Glycine max rpl16 (Large ribosomal subunit protein uL16c) [Q2PMP8]

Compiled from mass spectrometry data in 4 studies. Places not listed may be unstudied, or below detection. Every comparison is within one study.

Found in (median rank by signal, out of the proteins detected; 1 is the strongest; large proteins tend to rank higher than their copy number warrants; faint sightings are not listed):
• leaf | #600 of 1900 (3 studies, 410 to 1000)
• alternative protein food | #1800 of 4300 (1 study)

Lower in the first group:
• low phosphate vs high phosphate [first trifoliate leaves of soybean (Williams 82) seedlings grown hydroponically]: quantified only in High phosphate (n=3)